Bacillus subtilis aldY – Putative aldehyde dehydrogenase AldY [P94358]

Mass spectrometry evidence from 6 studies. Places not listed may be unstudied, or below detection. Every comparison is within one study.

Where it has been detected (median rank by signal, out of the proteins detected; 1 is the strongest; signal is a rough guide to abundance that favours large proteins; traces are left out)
• spores and germinating cells: rank 230 of 1500 (1 study)
• spores: rank 350 of 1300 (1 study)
• pellicle biofilm: rank 1300 of 2500 (1 study)
• cultured cells: rank 1100 of 1700 (2 studies, 770 to 1400)

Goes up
• 3% ethanol (60 min) vs untreated — Bacillus subtilis PY79 wild-type cells — quantified only in WT ethanol (n=3)
• 3% ethanol (60 min) vs untreated, in rsbRA/rsbS stop-codon strain — Bacillus subtilis PY79 cells with stop codons in rsbRA and rsbS and deletion of other stressosome components — quantified only in Stop ethanol (n=3)

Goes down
• 20 h vs 8 h of biofilm growth — pellicle biofilm of Bacillus subtilis NCIB 3610 — 9.6× (n=3)
• 32 h vs 8 h of biofilm growth — pellicle biofilm of Bacillus subtilis NCIB 3610 — 3.9× (n=3)